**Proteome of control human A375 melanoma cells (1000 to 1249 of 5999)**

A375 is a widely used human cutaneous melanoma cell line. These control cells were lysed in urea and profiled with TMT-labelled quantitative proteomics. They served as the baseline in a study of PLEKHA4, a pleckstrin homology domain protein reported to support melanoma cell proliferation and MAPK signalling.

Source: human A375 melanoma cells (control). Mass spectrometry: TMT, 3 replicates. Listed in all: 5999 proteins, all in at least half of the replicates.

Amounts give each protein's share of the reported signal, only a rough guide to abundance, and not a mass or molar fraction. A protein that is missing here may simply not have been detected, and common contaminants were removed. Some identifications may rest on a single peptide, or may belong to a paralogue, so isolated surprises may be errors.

| id | description | abundance (%) |
| --- | --- | --- |
| STAU1 | Double-stranded RNA-binding protein Staufen homolog 1 | 0.027 |
| RBMX | RNA-binding motif protein, X chromosome | 0.027 |
| TUBA4A | Tubulin alpha-4A chain | 0.027 |
| TMX1 | Thioredoxin-related transmembrane protein 1 | 0.027 |
| YWHAH | Tyrosine 3-monooxygenase/tryptophan 5-monooxygenase activation protein, eta polypeptide, isoform CRA_b | 0.027 |
| SPARC | SPARC | 0.026 |
| RBM12B | RNA-binding protein 12B | 0.026 |
| PAPSS1 | Bifunctional 3'-phosphoadenosine 5'-phosphosulfate synthase 1 | 0.026 |
| ARHGAP12 | ARHGAP12 | 0.026 |
| EXOSC7 | Exosome component 7, isoform CRA_a | 0.026 |
| RAB5C | RAB5C, member RAS oncogene family, isoform CRA_a | 0.026 |
| FRYL | Protein furry homolog-like | 0.026 |
| MPI | Mannose-6-phosphate isomerase | 0.026 |
| YWHAG | 14-3-3 protein gamma | 0.026 |
| A0A384MEE7 | Epididymis secretory sperm binding protein | 0.026 |
| E9KL30 | Proteasome subunit beta | 0.026 |
| PWP1 | PWP1 homolog (S. cerevisiae) | 0.026 |
| GNAS | Guanine nucleotide-binding protein G(s) subunit alpha isoforms short | 0.026 |
| GET3 | ATPase GET3 | 0.026 |
| TSR1 | Pre-rRNA-processing protein TSR1 homolog | 0.026 |
| NCOA5 | Nuclear receptor coactivator 5 | 0.026 |
| NT5DC1 | 5'-nucleotidase domain-containing protein 1 | 0.026 |
| ADK | Adenosine kinase | 0.026 |
| EML4 | Echinoderm microtubule-associated protein-like 4 | 0.026 |
| P3H1 | Prolyl 3-hydroxylase 1 | 0.026 |
| CAPZA2 | F-actin-capping protein subunit alpha-2 | 0.026 |
| PDLIM4 | PDZ and LIM domain protein 4 | 0.026 |
| SNRPD3 | Small nuclear ribonucleoprotein Sm D3 | 0.026 |
| WDR82 | WD repeat-containing protein 82 | 0.026 |
| NUP188 | Nucleoporin NUP188 | 0.026 |
| A8K9T3 | Long-chain-fatty-acid--CoA ligase | 0.026 |
| CS | Citrate synthase | 0.026 |
| A8K4K9 | ER membrane protein complex subunit 2 | 0.026 |
| H1-0 | Histone H1.0 | 0.026 |
| HNRNPR | Heterogeneous nuclear ribonucleoprotein R | 0.026 |
| RBM17 | Splicing factor 45 | 0.026 |
| B4DL06 | cDNA FLJ59565, highly similar to Beta-catenin | 0.026 |
| ESF1 | ESF1 homolog | 0.026 |
| TTLL12 | Tubulin tyrosine ligase-like family, member 12, isoform CRA_a | 0.026 |
| NXF1 | Nuclear RNA export factor 1 | 0.026 |
| MAVS | Mitochondrial antiviral-signaling protein | 0.026 |
| PCNP | PEST proteolytic signal-containing nuclear protein | 0.026 |
| SEC24A | Protein transport protein Sec24A | 0.026 |
| PI4K2A | Phosphatidylinositol 4-kinase type 2-alpha | 0.026 |
| ESYT2 | Extended synaptotagmin-2 | 0.026 |
| GFPT2 | Glutamine--fructose-6-phosphate aminotransferase [isomerizing] 2 | 0.026 |
| FKBP1A | peptidylprolyl isomerase | 0.025 |
| DDX56 | Probable ATP-dependent RNA helicase DDX56 | 0.025 |
| HEL-S-95n | Sorbitol dehydrogenase | 0.025 |
| SEL1L | Protein sel-1 homolog 1 | 0.025 |
| FAM98B | Protein FAM98B | 0.025 |
| FAF1 | FAS-associated factor 1 | 0.025 |
| RAB10 | Ras-related protein Rab-10 | 0.025 |
| PDLIM7 | PDZ and LIM domain protein 7 | 0.025 |
| A0A140VK65 | Vacuolar proton pump subunit B | 0.025 |
| MYO5A | Unconventional myosin-Va | 0.025 |
| HEL-S-297 | Epididymis secretory protein Li 297 | 0.025 |
| IMPDH | Inosine-5-monophosphate dehydrogenase | 0.025 |
| B2R6S9 | cDNA, FLJ93097, highly similar to Homo sapiens low density lipoprotein receptor-related protein associated protein 1 (LRPAP1), mRNA | 0.025 |
| RAVER1 | Ribonucleoprotein PTB-binding 1 | 0.025 |
| EXOSC9 | Exosome complex component RRP45 | 0.025 |
| BXDC2 | Ribosome biogenesis protein BRX1 homolog | 0.025 |
| SCRN1 | Secernin-1 | 0.025 |
| SOD1 | Superoxide dismutase [Cu-Zn] | 0.025 |
| RPS18 | Small ribosomal subunit protein uS13 | 0.025 |
| UBE2L3 | Ubiquitin-conjugating enzyme E2L 3, isoform CRA_a | 0.025 |
| TXNDC12 | Thioredoxin domain-containing protein 12 | 0.025 |
| RPL37A | Large ribosomal subunit protein eL43 | 0.025 |
| NDUFAB1 | Acyl carrier protein, mitochondrial | 0.025 |
| CNTNAP1 | Contactin-associated protein 1 | 0.025 |
| E5KLM1 | Dynamin-like 120 kDa protein, mitochondrial | 0.025 |
| WDR5 | WD repeat-containing protein 5 | 0.025 |
| B3KY42 | cDNA FLJ46788 fis, clone TRACH3028855, highly similar to Pseudouridylate synthase 7 homolog | 0.025 |
| DIDO1 | Death-inducer obliterator 1 | 0.025 |
| BTF3 | Transcription factor BTF3 | 0.025 |
| KLC2 | Kinesin light chain 2 | 0.025 |
| PFDN2 | Prefoldin subunit 2 | 0.025 |
| A8K7T4 | cDNA FLJ75774, highly similar to Homo sapiens lectin, mannose-binding 2 (LMAN2), mRNA | 0.025 |
| HEL-S-71 | Epididymis secretory protein Li 71 | 0.025 |
| LMO7 | LIM domain only protein 7 | 0.025 |
| WDR57 | U5 small nuclear ribonucleoprotein 40 kDa protein | 0.025 |
| USP39 | Ubiquitin carboxyl-terminal hydrolase 39 | 0.025 |
| PRKAR1A | cAMP-dependent protein kinase type I-alpha regulatory subunit | 0.025 |
| Q59GX2 | Solute carrier family 2, facilitated glucose transporter member 1 | 0.025 |
| LPXN | Leupaxin | 0.025 |
| IGF2BP3 | Insulin-like growth factor 2 mRNA-binding protein 3 | 0.025 |
| CBX5 | Chromobox protein homolog 5 | 0.025 |
| UACA | Uveal autoantigen with coiled-coil domains and ankyrin repeats | 0.025 |
| DAP3 | Small ribosomal subunit protein mS29 | 0.025 |
| B2RA56 | Nicalin | 0.025 |
| EEF1E1 | Eukaryotic translation elongation factor 1 epsilon-1 | 0.025 |
| SAMM50 | Sorting and assembly machinery component 50 homolog | 0.025 |
| DHX38 | Pre-mRNA-splicing factor ATP-dependent RNA helicase PRP16 | 0.025 |
| IPO4 | Importin-4 | 0.025 |
| PALS2 | Protein PALS2 | 0.025 |
| SH3PXD2A | SH3 and PX domain-containing protein 2A | 0.025 |
| NRDC | Nardilysin | 0.024 |
| SRSF7 | Serine/arginine-rich splicing factor 7 | 0.024 |
| B2R7V4 | cDNA, FLJ93619, highly similar to Homo sapiens PRP4 pre-mRNA processing factor 4 homolog (yeast) (PRPF4), mRNA | 0.024 |
| B4DKS0 | Monocarboxylate transporter 1 | 0.024 |
| PXN | Paxillin | 0.024 |
| TEX10 | Testis-expressed protein 10 | 0.024 |
| ADNP | Activity-dependent neuroprotector homeobox protein | 0.024 |
| A0A384P5U2 | Epididymis secretory sperm binding protein | 0.024 |
| VPS4B | Vacuolar protein sorting-associated protein 4B | 0.024 |
| SMARCA4 | SWI/SNF-related matrix-associated actin-dependent regulator of chromatin subfamily A member 4 | 0.024 |
| DPP9 | Dipeptidyl peptidase 9 | 0.024 |
| NIT2 | Omega-amidase NIT2 | 0.024 |
| TROVE2 | TROVE domain family, member 2, isoform CRA_b | 0.024 |
| USP24 | Ubiquitin carboxyl-terminal hydrolase 24 | 0.024 |
| DDX52 | Probable ATP-dependent RNA helicase DDX52 | 0.024 |
| DSG2 | Desmoglein-2 | 0.024 |
| NUFIP2 | FMR1-interacting protein NUFIP2 | 0.024 |
| GIPC1 | PDZ domain-containing protein GIPC1 | 0.024 |
| FARSB | Phenylalanine--tRNA ligase beta subunit | 0.024 |
| FAM162A | Protein FAM162A | 0.024 |
| ADD1 | Alpha-adducin | 0.024 |
| DLST | Dihydrolipoyllysine-residue succinyltransferase component of 2-oxoglutarate dehydrogenase complex, mitochondrial | 0.024 |
| TMF1 | TATA element modulatory factor | 0.024 |
| LASP1 | LIM and SH3 domain protein 1 | 0.024 |
| ACO1 | Cytoplasmic aconitate hydratase | 0.024 |
| EMG1 | Ribosomal RNA small subunit methyltransferase NEP1 | 0.024 |
| A0A140VJM0 | Testicular tissue protein Li 96 | 0.024 |
| MMP14 | Matrix metalloproteinase-14 | 0.024 |
| RSF1 | Remodeling and spacing factor 1 | 0.024 |
| PDCD6IP | Programmed cell death 6-interacting protein | 0.024 |
| MAPK1 | Mitogen-activated protein kinase | 0.024 |
| DBNL | Drebrin-like protein | 0.024 |
| POLR3A | DNA-directed RNA polymerase III subunit RPC1 | 0.024 |
| HEL-S-304 | 6-phosphogluconolactonase | 0.024 |
| ZYX | Zyxin | 0.024 |
| ITCH | E3 ubiquitin-protein ligase | 0.024 |
| PSMD4 | 26S proteasome non-ATPase regulatory subunit 4 | 0.024 |
| PFDN5 | Prefoldin subunit 5 | 0.024 |
| EIF4B | Eukaryotic translation initiation factor 4B | 0.024 |
| UTP15 | U3 small nucleolar RNA-associated protein 15 homolog | 0.024 |
| RPS23 | 40S ribosomal protein S23 | 0.024 |
| RPS6KA3 | Ribosomal protein S6 kinase alpha-3 | 0.024 |
| U2SURP | U2 snRNP-associated SURP motif-containing protein | 0.024 |
| UQCRFS1 | Cytochrome b-c1 complex subunit Rieske, mitochondrial | 0.024 |
| GNL3 | Guanine nucleotide-binding protein-like 3 | 0.024 |
| NCAPG | Condensin complex subunit 3 | 0.024 |
| A8K4V2 | cDNA FLJ75930, highly similar to Homo sapiens NADH dehydrogenase (ubiquinone) 1 alpha subcomplex, 9, 39kDa (NDUFA9), mRNA | 0.024 |
| MDN1 | Midasin | 0.024 |
| SNX2 | Sorting nexin-2 | 0.024 |
| APOA1BP | NAD(P)H-hydrate epimerase | 0.024 |
| RCN2 | Reticulocalbin-2 | 0.023 |
| B3KQ21 | cDNA FLJ32640 fis, clone SYNOV2001033, highly similar to U3 small nucleolar RNA-associated protein 6 homolog | 0.023 |
| SNW1 | SNW domain-containing protein 1 | 0.023 |
| ALDH3A2 | Aldehyde dehydrogenase family 3 member A2 | 0.023 |
| OBSL1 | Obscurin-like protein 1 | 0.023 |
| MCCC2 | methylcrotonoyl-CoA carboxylase | 0.023 |
| ABR | Active breakpoint cluster region-related protein | 0.023 |
| DNAJB11 | DnaJ homolog subfamily B member 11 | 0.023 |
| B2RDD7 | Protein arginine N-methyltransferase 5 | 0.023 |
| B7ZAK9 | cDNA, FLJ79223, highly similar to Nucleosome assembly protein 1-like 4 | 0.023 |
| URB1 | Nucleolar pre-ribosomal-associated protein 1 | 0.023 |
| LBR | Delta(14)-sterol reductase LBR | 0.023 |
| PSMB3 | Proteasome subunit beta | 0.023 |
| HEXB | Beta-hexosaminidase subunit beta | 0.023 |
| ITGB5 | Integrin beta-5 | 0.023 |
| SPTBN2 | Spectrin beta chain | 0.023 |
| TP53BP1 | TP53-binding protein 1 | 0.023 |
| SH3GL1 | Endophilin-A2 | 0.023 |
| TMED7 | Transmembrane emp24 domain-containing protein 7 | 0.023 |
| OSBP | Oxysterol-binding protein 1 | 0.023 |
| TBCE | Tubulin-specific chaperone E | 0.023 |
| FAM49B | Family with sequence similarity 49, member B, isoform CRA_a | 0.023 |
| FAM3C | Protein FAM3C | 0.023 |
| SAFB | Scaffold attachment factor B1 | 0.023 |
| TUBGCP2 | Gamma-tubulin complex component 2 | 0.023 |
| FKBP9 | Peptidyl-prolyl cis-trans isomerase FKBP9 | 0.023 |
| IKBKAP | Elongator complex protein 1 | 0.023 |
| B7Z8A2 | cDNA FLJ51671, highly similar to Prenylcysteine oxidase | 0.023 |
| HPCAL1 | HPCAL1 protein | 0.023 |
| CDK11B | Cyclin-dependent kinase 11B | 0.023 |
| Q8WZ56 | Serine/threonine-protein phosphatase | 0.023 |
| GTF2F2 | General transcription factor IIF subunit 2 | 0.023 |
| A0A140VJG8 | Catechol O-methyltransferase | 0.023 |
| B2RBY4 | DNA primase | 0.023 |
| TCEB1 | Elongin-C | 0.023 |
| HMBS | hydroxymethylbilane synthase | 0.023 |
| EXOC4 | Exocyst complex component 4 | 0.023 |
| MCMBP | Mini-chromosome maintenance complex-binding protein | 0.023 |
| EHBP1L1 | EH domain-binding protein 1-like protein 1 | 0.023 |
| COPG2 | Coatomer subunit gamma-2 | 0.023 |
| RPS20 | Small ribosomal subunit protein uS10 | 0.023 |
| B4DSN3 | cDNA FLJ60345, highly similar to Protein transport protein Sec24C | 0.023 |
| ITSN2 | Intersectin 2 | 0.023 |
| ERLIN2 | Erlin-2 | 0.023 |
| ECE1 | Endothelin-converting enzyme 1 | 0.023 |
| FAT1 | Protocadherin Fat 1 | 0.023 |
| CSNK2A2 | Casein kinase II subunit alpha' | 0.023 |
| A0A384N6G7 | N-acetyl-D-glucosamine kinase | 0.023 |
| UBE2I | SUMO-conjugating enzyme UBC9 | 0.023 |
| UTP4 | U3 small nucleolar RNA-associated protein 4 homolog | 0.023 |
| ATP5PB | ATP synthase peripheral stalk subunit b, mitochondrial | 0.023 |
| LACTB2 | Endoribonuclease LACTB2 | 0.023 |
| RBM8A | RNA-binding protein 8A | 0.023 |
| NQO1 | NAD(P)H dehydrogenase [quinone] 1 | 0.023 |
| PTPN23 | Tyrosine-protein phosphatase non-receptor type 23 | 0.023 |
| MLEC | Malectin | 0.022 |
| GLS | Glutaminase kidney isoform, mitochondrial | 0.022 |
| PUS1 | Pseudouridylate synthase 1 homolog | 0.022 |
| B4DMD3 | cDNA FLJ58174, highly similar to WW domain-binding protein 11 | 0.022 |
| SKIC8 | Superkiller complex protein 8 | 0.022 |
| HSPA14 | Heat shock 70 kDa protein 14 | 0.022 |
| B2R7L2 | Annexin | 0.022 |
| TNRC15 | Trinucleotide repeat containing 15, isoform CRA_a | 0.022 |
| ACTN4 | Actinin alpha 4 isoform 1 | 0.022 |
| SFRS5 | Splicing factor, arginine/serine-rich 5, isoform CRA_a | 0.022 |
| TOR1AIP2 | Torsin-1A-interacting protein 2 | 0.022 |
| hCG_1989366 | HCG1989366, isoform CRA_a | 0.022 |
| Q53HV6 | NPC intracellular cholesterol transporter 2 | 0.022 |
| BOD1L1 | Biorientation of chromosomes in cell division protein 1-like 1 | 0.022 |
| PKM | Pyruvate kinase PKM | 0.022 |
| RPA3 | Replication protein A 14 kDa subunit | 0.022 |
| IKBIP | Inhibitor of nuclear factor kappa-B kinase-interacting protein | 0.022 |
| RNMT | mRNA cap guanine-N(7) methyltransferase | 0.022 |
| FABP5 | Fatty acid-binding protein 5 | 0.022 |
| PSME4 | Proteasome activator complex subunit 4 | 0.022 |
| A0A1U9X998 | PRRC2A | 0.022 |
| HEL-75 | Glutathione reductase | 0.022 |
| HMGCS1 | Hydroxymethylglutaryl-CoA synthase | 0.022 |
| EMD | Emerin | 0.022 |
| RBM15 | RNA-binding protein 15 | 0.022 |
| CMAS | N-acylneuraminate cytidylyltransferase | 0.022 |
| GTF3C1 | General transcription factor 3C polypeptide 1 | 0.022 |
| A0A384P5K2 | Epididymis secretory sperm binding protein | 0.022 |
| TOMM22 | Mitochondrial import receptor subunit TOM22 homolog | 0.022 |
| UFL1 | E3 UFM1-protein ligase 1 | 0.022 |
| IGF2BP2 | Insulin-like growth factor 2 mRNA-binding protein 2 | 0.022 |
| ZC3H14 | Zinc finger CCCH domain-containing protein 14 | 0.022 |
| DGKA | Diacylglycerol kinase | 0.022 |
| GOLGA2 | Golgin subfamily A member 2 | 0.022 |
| EIF3F | Eukaryotic translation initiation factor 3 subunit F | 0.022 |
| DHX29 | ATP-dependent RNA helicase DHX29 | 0.022 |
| RELA | RELA protein | 0.022 |
| SSR4 | Translocon-associated protein subunit delta | 0.022 |
| MAPRE1 | Microtubule-associated protein RP/EB family member 1 | 0.022 |
| PURA | Transcriptional activator protein Pur-alpha | 0.022 |
| TGFBI | Transforming growth factor-beta-induced protein ig-h3 | 0.022 |
| A8K9K8 | rRNA adenine N(6)-methyltransferase | 0.022 |
| INTS3 | Integrator complex subunit 3 | 0.022 |
| S100A4 | Protein S100-A4 | 0.022 |
| GPKOW | G-patch domain and KOW motifs-containing protein | 0.022 |
| MYO9B | Unconventional myosin-IXb | 0.022 |
| ARL1 | ADP-ribosylation factor-like protein 1 | 0.022 |
| CRK | V-crk sarcoma virus CT10 oncogene-like protein isoform 1 | 0.022 |
| CARM1 | Histone-arginine methyltransferase CARM1 | 0.022 |